**ALS (Acetolactate synthase, chloroplastic) in Arabidopsis thaliana**

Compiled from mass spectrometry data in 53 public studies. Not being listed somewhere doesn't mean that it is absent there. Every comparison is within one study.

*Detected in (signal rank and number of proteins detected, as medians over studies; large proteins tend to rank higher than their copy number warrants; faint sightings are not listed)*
- cell suspension culture [no. 340 of 4800 (1 study)]
- cultured cells [no. 350 of 3500 (3 studies, 160 to 600)]
- embryo [no. 370 of 1900 (1 study)]
- shoot [no. 850 of 4400 (5 studies, 610 to 1400)]
- seedling [no. 890 of 4000 (19 studies, middle half 580 to 1200)]
- root [no. 1100 of 5700 (6 studies, 540 to 2000)]
- mature pollen [no. 950 of 3700 (1 study)]
- rosette [no. 930 of 3100 (4 studies, 420 to 1600)]
- seedling (Arabidopsis thaliana with Actinacidiphila cocklensis) [no. 870 of 2400 (1 study)]
- leaf [no. 1000 of 3100 (8 studies, middle half 930 to 1200)]
- seedling (Arabidopsis thaliana with Actinacidiphila bryophytorum) [no. 950 of 2400 (1 study)]
- seed [no. 860 of 1400 (1 study)]
- whole plant [no. 1900 of 4600 (5 studies, 490 to 3300)]

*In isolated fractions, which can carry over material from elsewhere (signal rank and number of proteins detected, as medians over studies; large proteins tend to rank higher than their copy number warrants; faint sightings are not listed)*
- cell suspension culture, soluble fraction [no. 190 of 6000 (1 study)]

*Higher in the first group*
- seeds of Arabidopsis thaliana accession Col-0; imbibed (48 h) vs after-ripened seeds, monosomal fraction: 20-fold (n=3)
- seeds of Arabidopsis thaliana accession Col-0; imbibed (48 h) vs freshly harvested seeds, polysomal fraction: 12-fold (n=3)
- seeds of Arabidopsis thaliana accession Cvi-0; imbibed (48 h) vs after-ripened seeds, monosomal fraction: 5.9-fold (n=3)
- seedlings of Arabidopsis thaliana Col-0; clpc1 mutant vs wild type: 3.6-fold (n=3)
- seedlings of Arabidopsis thaliana Col-0; gun1-101 clpc1 double mutant (20 days) vs wild type (11 days): 2.4-fold (n=3)

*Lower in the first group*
- rosette leaves of hydroponically grown Arabidopsis thaliana Col-0 plants; simultaneous copper and iron deficiency vs control: 1.6-fold (n=4)
- seeds of Arabidopsis thaliana accession Cvi-0 vs seeds of Arabidopsis thaliana accession Col-0; Cvi-0 vs Col-0, imbibed seeds, monosomal fraction: 5.8-fold (n=3)
- seeds of Arabidopsis thaliana accession Cvi-0 vs seeds of Arabidopsis thaliana accession Col-0; Cvi-0 vs Col-0, imbibed seeds, polysomal fraction: 6.7-fold (n=3)
- seedlings of Arabidopsis thaliana Col-0; 150 mM NaCl for 2 days vs untreated, in Col-0: 1.9-fold (n=3)
- 15-day-old Arabidopsis thaliana Col-0 seedlings grown on MS agar with 1% sucrose; cycloheximide (24 h) vs no cycloheximide (24 h), wild type: 1.7-fold (n=5)
- Arabidopsis thaliana Col-0 plants; carbon starvation vs control with carbon: 3.1-fold (n=4)
- Arabidopsis thaliana Col-0 plants; nitrogen starvation vs control with nitrogen: 3.1-fold (n=4)
- Arabidopsis thaliana plants; carbon starvation vs control with carbon, in atg5 knockout: 5.1-fold (n=4)
- Arabidopsis thaliana plants; nitrogen starvation vs control with nitrogen, in atg5 knockout: 2.3-fold (n=4); this study has 4 more such comparisons

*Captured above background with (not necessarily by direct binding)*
- anti-GFP pull-downs of granule-enriched lysate from Arabidopsis thaliana seedlings grown in liquid culture at room temperature; GAPCP1-GFP pull-down vs GFP alone: quantified only in GAPCP1-GFP (n=4)
- click-enriched newly synthesized proteins from Arabidopsis thaliana seedlings; AHA-labelled click enrichment vs no-AHA control: 4.1-fold (n=4)